# Maip1, M-AAA protease-interacting protein 1 mitochondrial in Mesocricetus auratus

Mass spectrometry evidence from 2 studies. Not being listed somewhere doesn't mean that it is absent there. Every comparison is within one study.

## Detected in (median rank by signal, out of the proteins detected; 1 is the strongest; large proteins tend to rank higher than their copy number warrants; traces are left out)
- BHK-21 cells [no. 1800 of 7000 (1 study)]
- inferior colliculus [no. 2200 of 5000 (1 study)]

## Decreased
- hamster BHK-21 fibroblast cells; 4 °C cold exposure vs 37 °C: 1.5-fold (n=4)